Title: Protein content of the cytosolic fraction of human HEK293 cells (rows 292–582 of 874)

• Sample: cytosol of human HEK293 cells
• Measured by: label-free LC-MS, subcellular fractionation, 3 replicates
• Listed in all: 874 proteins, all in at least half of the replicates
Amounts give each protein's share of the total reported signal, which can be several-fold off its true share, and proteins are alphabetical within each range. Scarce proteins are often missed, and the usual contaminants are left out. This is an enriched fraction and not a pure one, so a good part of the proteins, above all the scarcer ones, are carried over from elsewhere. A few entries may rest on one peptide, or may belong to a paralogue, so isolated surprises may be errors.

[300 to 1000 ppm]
Gene name	Name	Usual location
A0A087WZV1	Heterogeneous nuclear ribonucleoprotein A/B	
ACO2	Aconitate hydratase, mitochondrial	
ACP1	Low molecular weight phosphotyrosine protein phosphatase	cytoplasm
ADH5	Alcohol dehydrogenase class-3	cytoplasm
AK2	Adenylate kinase 2, mitochondrial (AK 2) (EC 2.7.4.3) (ATP-AMP transphosphorylase 2) (ATP:AMP phosphotransferase) (Adenylate monophosphate kinase)	
ALYREF	THO complex subunit 4	
ANXA11	Annexin A11	cytoplasm and melanosome
ANXA4	Annexin	
AP2B1	AP-2 complex subunit beta	cell membrane and membrane
AP3D1	AP-3 complex subunit delta-1	cytoplasm and Golgi
ARPC3	Actin-related protein 2/3 complex subunit 3	cytoplasm and cytoskeleton
BAG6	Large proline-rich protein BAG6	
BTF3	Transcription factor BTF3	cytoplasm and nucleus
C1QBP	Complement component 1 Q subcomponent-binding protein, mitochondrial	mitochondrion and nucleus
CARHSP1	Calcium-regulated heat-stable protein 1	cytoplasm and p-body
CBS	Cystathionine beta-synthase	cytoplasm and nucleus
CDC37	Hsp90 co-chaperone Cdc37	cytoplasm
CKAP5	Cytoskeleton-associated protein 5	cytoplasm and cytoskeleton
CLIC1	Chloride intracellular channel protein 1	nucleus and cytoplasm
CNN3	Calponin-3	
COPE	Coatomer subunit epsilon	cytoplasm and Golgi
CPNE3	Copine-3	nucleus and cytoplasm
CPSF6	Cleavage and polyadenylation-specificity factor subunit 6	
CYRIB	CYFIP-related Rac1 interactor B	membrane and mitochondrion
CZIB	CXXC motif containing zinc binding protein	
DARS2	Aspartate--tRNA ligase, mitochondrial	mitochondrion
DBI	Acyl-CoA-binding protein (Diazepam binding inhibitor, splice form 1A(2))	
DDX5	Probable ATP-dependent RNA helicase DDX5	
DDX6	Probable ATP-dependent RNA helicase DDX6	cytoplasm and p-body
DOCK11	Dedicator of cytokinesis protein 11	
DPYSL2	Dihydropyrimidinase-related protein 2	cytoplasm and cytosol
ECHS1	Enoyl-CoA hydratase, mitochondrial	mitochondrion
ECPAS	Proteasome adapter and scaffold protein ECM29	endoplasmic reticulum and endosome
EEF1G	Elongation factor 1-gamma	
EIF3D	Eukaryotic translation initiation factor 3 subunit D	cytoplasm
EIF4G1	Eukaryotic translation initiation factor 4 gamma 1	
EIF5	Eukaryotic translation initiation factor 5	cytoplasm
EIF6	Eukaryotic translation initiation factor 6	cytoplasm and nucleus
ETFA	Electron transfer flavoprotein subunit alpha, mitochondrial	mitochondrion
ETFB	Electron transfer flavoprotein subunit beta	mitochondrion
EZR	Ezrin	apical cell membrane and cell projection
F6TLX2	Glyoxalase domain-containing protein 4	
F8W809	Thioredoxin reductase 1, cytoplasmic	
FKBP10	Peptidyl-prolyl cis-trans isomerase FKBP10	endoplasmic reticulum
FKBP5	Peptidyl-prolyl cis-trans isomerase FKBP5	cytoplasm and nucleus
FUBP3	Far upstream element-binding protein 3	nucleus
GALK1	Galactokinase	
GLRX3	Glutaredoxin-3	cytoplasm and cytosol
GMPS	GMP synthase [glutamine-hydrolyzing]	cytoplasm and cytosol
GPC4	Glypican-4	cell membrane and secreted
GSPT1	Eukaryotic peptide chain release factor GTP-binding subunit ERF3A	
H4C1	Histone H4	nucleus and chromosome
HACD3	Very-long-chain (3R)-3-hydroxyacyl-CoA dehydratase 3	endoplasmic reticulum
HARS1	Histidine--tRNA ligase, cytoplasmic	cytoplasm
HNRNPDL	Heterogeneous nuclear ribonucleoprotein D-like, isoform CRA_b	
HSPA4L	Heat shock 70 kDa protein 4L	cytoplasm and nucleus
HSPA5	Endoplasmic reticulum chaperone BiP	endoplasmic reticulum and melanosome
HSPBP1	Hsp70-binding protein 1	
IDH2	Isocitrate dehydrogenase [NADP], mitochondrial	mitochondrion
IGF2BP1	Insulin-like growth factor 2 mRNA-binding protein 1	nucleus and cytoplasm
IPO4	Importin-4	cytoplasm and nucleus
IRS4	Insulin receptor substrate 4	cell membrane
ISOC1	Isochorismatase domain-containing protein 1	
ITPA	Inosine triphosphate pyrophosphatase	cytoplasm
KARS1	Lysine--tRNA ligase	cytoplasm and cytosol
KHDRBS1	KH domain-containing, RNA-binding, signal transduction-associated protein 1	nucleus and cytoplasm
KTN1	Kinectin	endoplasmic reticulum
LCP1	Plastin-2	cytoplasm and cytoskeleton
LMNB1	Lamin-B1	nucleus
LRRC47	Leucine-rich repeat-containing protein 47	
LYPLA1	Acyl-protein thioesterase 1	cytoplasm and cell membrane
MCM7	DNA replication licensing factor MCM7	nucleus and chromosome
NAXE	NAD(P)H-hydrate epimerase	mitochondrion and secreted
NOP56	Nucleolar protein 56	nucleus and nucleolus
NUDT5	ADP-sugar pyrophosphatase	nucleus
NUP93	Nuclear pore complex protein Nup93	nucleus and nuclear pore complex
OGA	Protein O-GlcNAcase	nucleus and cytoplasm
PABPN1	Polyadenylate-binding protein 2	nucleus and cytoplasm
PARP1	Poly [ADP-ribose] polymerase 1	chromosome and nucleus
PCBP2	Poly(rC)-binding protein 2	nucleus and cytoplasm
PCNA	Proliferating cell nuclear antigen	nucleus
PGAM5	Serine/threonine-protein phosphatase PGAM5, mitochondrial	mitochondrion
POLR2C	DNA-directed RNA polymerase II subunit RPB3	nucleus
PPID	Peptidyl-prolyl cis-trans isomerase D	cytoplasm and nucleus
PPP1CB	Serine/threonine-protein phosphatase PP1-beta catalytic subunit	cytoplasm and nucleus
PRMT5	Protein arginine N-methyltransferase 5	cytoplasm and nucleus
PRPF8	Pre-mRNA-processing-splicing factor 8	nucleus
PRPS2	Ribose-phosphate pyrophosphokinase 2	
PRXL2A	Peroxiredoxin-like 2A	cytoplasm and secreted
PSMB5	Proteasome subunit beta type-5	cytoplasm and nucleus
PSMD6	26S proteasome non-ATPase regulatory subunit 6	
RAD23A	UV excision repair protein RAD23 homolog A	nucleus
RANBP3	cDNA FLJ58549, highly similar to Ran-binding protein 3	
RBM14	RNA-binding protein 14	nucleus and nucleolus
RO60	RNA-binding protein RO60	cytoplasm
RPL10	Large ribosomal subunit protein uL16	cytoplasm
RPL24	Large ribosomal subunit protein eL24	cytoplasm
RPL35	Large ribosomal subunit protein uL29	cytoplasm
RPL7	Large ribosomal subunit protein uL30	cytoplasm
RPL9	Large ribosomal subunit protein uL6	cytoplasm
RPLP2	Large ribosomal subunit protein P2	
RPS14	Small ribosomal subunit protein uS11	cytoplasm and nucleus
RPS3A	Small ribosomal subunit protein eS1	cytoplasm and nucleus
RPS6	Small ribosomal subunit protein eS6	cytoplasm and nucleus
SAP18	Histone deacetylase complex subunit SAP18	nucleus and cytoplasm
SCP2	Sterol carrier protein 2	peroxisome and cytoplasm
SEC23A	Protein transport protein SEC23	
SF3A1	Splicing factor 3A subunit 1	nucleus
SNRPGP15	Putative small nuclear ribonucleoprotein G-like protein 15	nucleus
SRP14	Signal recognition particle 14 kDa protein	cytoplasm
SRP72	Signal recognition particle subunit SRP72	cytoplasm and endoplasmic reticulum
SRSF9	Serine/arginine-rich splicing factor 9	nucleus
SSRP1	FACT complex subunit SSRP1	nucleus and nucleolus
STUB1	E3 ubiquitin-protein ligase CHIP	cytoplasm and nucleus
SUPT16H	FACT complex subunit SPT16	nucleus and chromosome
TARDBP	TAR DNA-binding protein 43	nucleus and cytoplasm
TCOF1	Treacle protein	
TXNDC5	Thioredoxin domain-containing protein 5	endoplasmic reticulum
UBE2K	Ubiquitin-conjugating enzyme E2 K	cytoplasm
UBE2M	NEDD8-conjugating enzyme Ubc12	
USP11	Ubiquitin carboxyl-terminal hydrolase 11	nucleus and cytoplasm
USP14	Ubiquitin carboxyl-terminal hydrolase 14	
USP39	Ubiquitin carboxyl-terminal hydrolase 39	nucleus
USP5	Ubiquitin carboxyl-terminal hydrolase 5	cytoplasm and stress granule
VARS1	Valine--tRNA ligase	
WARS1	Tryptophan--tRNA ligase, cytoplasmic	cytoplasm
WDR1	WD repeat-containing protein 1	cytoplasm and cytoskeleton

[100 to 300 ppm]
Gene name	Description	Usual location
A0A087WUB9	Beta-catenin-like protein 1	
A0A087WV73	Probable 28S rRNA (cytosine(4447)-C(5))-methyltransferase	
A0A087WXU3	Extended synaptotagmin-2	
A8MT02	Small nuclear ribonucleoprotein-associated proteins B and B'	
ABCE1	ATP-binding cassette sub-family E member 1	cytoplasm and mitochondrion
ACAT2	Acetyl-CoA acetyltransferase, cytosolic	cytoplasm and cytosol
ADD2	Beta-adducin	cytoplasm and cytoskeleton
ADK	Adenosine kinase	nucleus and cytoplasm
ADSS2	Adenylosuccinate synthetase isozyme 2	cytoplasm and mitochondrion
AHNAK	Neuroblast differentiation-associated protein AHNAK	nucleus
AIFM1	Apoptosis-inducing factor 1, mitochondrial	mitochondrion and cytoplasm
AIMP2	Aminoacyl tRNA synthase complex-interacting multifunctional protein 2	cytoplasm and cytosol
AKR1B1	Aldo-keto reductase family 1 member B1	cytoplasm
ANP32A	Acidic leucine-rich nuclear phosphoprotein 32 family member A	
ANXA1	Annexin A1	nucleus and cytoplasm
ANXA7	Annexin A7	
ARHGEF2	Rho guanine nucleotide exchange factor 2	cytoplasm and cytoskeleton
ARL2	ADP-ribosylation factor-like protein 2	mitochondrion and cytoplasm
ASCC2	Activating signal cointegrator 1 complex subunit 2	nucleus
ASNS	Asparagine synthetase [glutamine-hydrolyzing]	
ATP5F1B	ATP synthase F(1) complex subunit beta, mitochondrial	mitochondrion
ATP5PD	ATP synthase peripheral stalk subunit d, mitochondrial	mitochondrion
BCCIP	BRCA2 and CDKN1A-interacting protein	nucleus and cytoplasm
BYSL	Bystin	cytoplasm and nucleus
CA8	Carbonic anhydrase-related protein	
CAST	Calpastatin	
CCAR2	Cell cycle and apoptosis regulator protein 2	nucleus and cytoplasm
CDK1	Cyclin-dependent kinase 1	nucleus and cytoplasm
CLTA	Clathrin light chain A	cytoplasmic vesicle membrane and membrane
CNBP	CCHC-type zinc finger nucleic acid binding protein	nucleus and cytoplasm
CNOT1	CCR4-NOT transcription complex subunit 1	cytoplasm and p-body
CNP	2',3'-cyclic-nucleotide 3'-phosphodiesterase	membrane and melanosome
COPB2	Coatomer subunit beta'	cytoplasm and cytosol
COPG2	Coatomer subunit gamma-2	cytoplasm and cytosol
COX7A2	Cytochrome c oxidase subunit 7A2, mitochondrial (Cytochrome c oxidase subunit VIIa polypeptide 2 (Liver), isoform CRA_a)	
CPNE1	Copine-1	
CSNK1A1	Casein kinase I isoform alpha	cytoplasm and cytoskeleton
CTNNA1	Catenin alpha-1	cytoplasm and cytoskeleton
CUTA	Protein CutA	
DARS1	Aspartate--tRNA ligase, cytoplasmic	cytoplasm and cytosol
DAZAP1	DAZ-associated protein 1	
DCTN1	Dynactin subunit 1	
DCTN2	Dynactin subunit 2	cytoplasm and cytoskeleton
DCTPP1	dCTP pyrophosphatase 1	mitochondrion and nucleus
DFFA	DNA fragmentation factor subunit alpha	cytoplasm
DNAJB11	DnaJ homolog subfamily B member 11	endoplasmic reticulum
DNAJC7	DnaJ homolog subfamily C member 7	cytoplasm and nucleus
DYNLRB1	Dynein light chain roadblock-type 1	
EDC4	Enhancer of mRNA-decapping protein 4	cytoplasm and p-body
EIF3I	Eukaryotic translation initiation factor 3 subunit I	cytoplasm
ENAH	Protein enabled homolog	cytoplasm and cytoskeleton
EPB41L2	Band 4.1-like protein 2	cytoplasm and cytoskeleton
EPPK1	Epiplakin	
EPS15L1	Epidermal growth factor receptor substrate 15-like 1	
ERO1A	ERO1-like protein alpha	endoplasmic reticulum and Golgi
ESYT1	Extended synaptotagmin-1	endoplasmic reticulum and cell membrane
FABP5	Fatty acid-binding protein 5	cytoplasm and nucleus
FLNB	Filamin-B	cytoplasm and cell cortex
FMR1	Fragile X mental retardation 1 (Synaptic functional regulator FMR1)	
G3BP1	Ras GTPase-activating protein-binding protein 1	cytoplasm and cytosol
GDI1	Rab GDP dissociation inhibitor alpha	cytoplasm and Golgi
GLUL	Glutamine synthetase	cytoplasm and cytosol
GNAI3	Guanine nucleotide-binding protein G(i) subunit alpha-3	cytoplasm and cell membrane
GOT2	Aspartate aminotransferase, mitochondrial	mitochondrion and cell membrane
GRB2	Growth factor receptor-bound protein 2	nucleus and cytoplasm
H7BY58	Protein-L-isoaspartate O-methyltransferase (EC 2.1.1.77)	
H9KV28	Protein diaphanous homolog 1	
HMGB1	High mobility group protein B1	nucleus and chromosome
HNRNPA3	Heterogeneous nuclear ribonucleoprotein A3	nucleus
IARS1	Isoleucine--tRNA ligase, cytoplasmic	cytoplasm and cytosol
IDE	Insulin-degrading enzyme	cytoplasm and cytosol
IDH1	Isocitrate dehydrogenase [NADP] cytoplasmic	cytoplasm and cytosol
IDH3A	Isocitrate dehydrogenase [NAD] subunit alpha, mitochondrial	mitochondrion
KCTD12	BTB/POZ domain-containing protein KCTD12	presynaptic cell membrane and postsynaptic cell membrane
KRT18	Keratin, type I cytoskeletal 18	nucleus and cytoplasm
LAMP2	Lysosome-associated membrane glycoprotein 2	lysosome and endosome membrane
LMAN2	Vesicular integral-membrane protein VIP36	endoplasmic reticulum and Golgi
LRPPRC	Leucine-rich PPR motif-containing protein, mitochondrial	mitochondrion and nucleus
MAP1B	Microtubule-associated protein 1B	cytoplasm and cytoskeleton
MAP4	Microtubule-associated protein 4	cytoplasm and cytoskeleton
MAT2A	S-adenosylmethionine synthase isoform type-2	
MCM6	DNA replication licensing factor MCM6	nucleus and chromosome
MMS19	MMS19 nucleotide excision repair protein homolog	nucleus and cytoplasm
MOGS	Mannosyl-oligosaccharide glucosidase	endoplasmic reticulum
MPST	3-mercaptopyruvate sulfurtransferase	cytoplasm and mitochondrion
MRTO4	mRNA turnover protein 4 homolog	nucleus and nucleolus
MYG1	MYG1 exonuclease	nucleus and nucleoplasm
MYL12A	Myosin regulatory light chain 12A (Myosin regulatory light chain MRCL3, isoform CRA_b)	
NAA15	N-alpha-acetyltransferase 15, NatA auxiliary subunit	cytoplasm and nucleus
NCAPD2	Condensin complex subunit 1	nucleus and cytoplasm
NIF3L1	NIF3-like protein 1	cytoplasm and nucleus
NMT1	Glycylpeptide N-tetradecanoyltransferase 1	cytoplasm and cytosol
NPC2	NPC intracellular cholesterol transporter 2	
NSUN2	RNA cytosine C(5)-methyltransferase NSUN2	nucleus and nucleolus
NUCB2	Nucleobindin-2	Golgi and membrane
NUDCD2	NudC domain-containing protein 2	chromosome and centromere
NUDT21	Cleavage and polyadenylation specificity factor subunit 5	nucleus and cytoplasm
NUP62	Nuclear pore glycoprotein p62	
PDCD6	Programmed cell death protein 6	endoplasmic reticulum and cytoplasmic vesicle
PELP1	Proline-, glutamic acid- and leucine-rich protein 1	
PGP	Glycerol-3-phosphate phosphatase	
PHB2	Prohibitin-2	
PITHD1	PITH domain-containing protein 1	cytoplasm
PKN2	Serine/threonine-protein kinase N2	cytoplasm and nucleus
PMPCB	Mitochondrial-processing peptidase subunit beta	mitochondrion
PPIH	Peptidyl-prolyl cis-trans isomerase H	nucleus and cytoplasm
PPP1R7	Protein phosphatase 1 regulatory subunit 7	nucleus
PPP2R2A	Serine/threonine-protein phosphatase 2A 55 kDa regulatory subunit B alpha isoform	
PPP2R5D	Serine/threonine-protein phosphatase 2A 56 kDa regulatory subunit	
PRDX5	Peroxiredoxin-5, mitochondrial	mitochondrion and cytoplasm
PSMA1	Proteasome subunit alpha type-1	cytoplasm and nucleus
PSMB4	Proteasome subunit beta type-4	cytoplasm and nucleus
PSMC2	26S proteasome regulatory subunit 7	cytoplasm
PSMC4	26S proteasome regulatory subunit 6B	cytoplasm and nucleus
PSMD3	26S proteasome non-ATPase regulatory subunit 3	
PSMD4	26S proteasome non-ATPase regulatory subunit 4	
PSPC1	Paraspeckle component 1	nucleus and nucleolus
PTPN13	Tyrosine-protein phosphatase non-receptor type 13	cytoplasm and cytoskeleton
PTRHD1	Putative peptidyl-tRNA hydrolase PTRHD1	
PYGL	Glycogen phosphorylase, liver form	cytoplasm and cytosol
RALY	RNA-binding protein Raly	
RANGAP1	Ran GTPase-activating protein 1	cytoplasm and nucleus
RBM39	RNA-binding protein 39	nucleus
RBM42	RNA-binding protein 42	
RCN2	Reticulocalbin-2	endoplasmic reticulum
RHOC	Rho-related GTP-binding protein RhoC	
RPL37A	Large ribosomal subunit protein eL43	cytoplasm
RRM2	Ribonucleoside-diphosphate reductase subunit M2	cytoplasm and nucleus
SARS1	Serine--tRNA ligase, cytoplasmic	
SCRIB	Protein scribble homolog	
SEPTIN7	Septin-7	
SERBP1	SERPINE1 mRNA-binding protein 1	cytoplasm and nucleus
SERPINH1	Serpin H1	endoplasmic reticulum
SF3B3	Splicing factor 3B subunit 3	nucleus
SGTA	Small glutamine-rich tetratricopeptide repeat-containing protein alpha	cytoplasm and nucleus
SHTN1	Shootin-1	perikaryon and cell projection
SKIC2	Superkiller complex protein 2	nucleus and cytoplasm
SKIC8	Superkiller complex protein 8	nucleus and cytoplasm
SMS	Spermine synthase	
SNRPE	Small nuclear ribonucleoprotein E	cytoplasm and cytosol
SNU13	NHP2-like protein 1	
SPC24	Kinetochore protein Spc24	
SRI	Sorcin	
SRRT	Serrate RNA effector molecule homolog	nucleus and nucleoplasm
SRSF10	Serine/arginine-rich-splicing factor 10	
SRSF11	Serine/arginine-rich splicing factor 11	nucleus
SRSF2	Serine/arginine-rich-splicing factor 2	
SRSF3	Serine/arginine-rich splicing factor 3	nucleus and cytoplasm
SUPT5H	Transcription elongation factor SPT5	nucleus
SYAP1	Synapse-associated protein 1	cytoplasm and perinuclear region
TMEM167A	Protein kish-A	Golgi
TPBG	Trophoblast glycoprotein	cell membrane
TRIP13	Pachytene checkpoint protein 2 homolog	
TXNDC12	Thioredoxin domain-containing protein 12	endoplasmic reticulum
U2AF2	Splicing factor U2AF 65 kDa subunit	nucleus
UBA3	NEDD8-activating enzyme E1 catalytic subunit	
UBE2O	(E3-independent) E2 ubiquitin-conjugating enzyme	cytoplasm and nucleus
UBR4	E3 ubiquitin-protein ligase UBR4	cytoplasm and cytoskeleton
USP10	Ubiquitin carboxyl-terminal hydrolase 10	cytoplasm and nucleus
USP7	Ubiquitin carboxyl-terminal hydrolase 7	nucleus and cytoplasm
VPS35	Vacuolar protein sorting-associated protein 35	cytoplasm and membrane
XPNPEP1	Xaa-Pro aminopeptidase 1	
XPO5	Exportin-5	nucleus and cytoplasm
XPOT	Exportin-T	nucleus and cytoplasm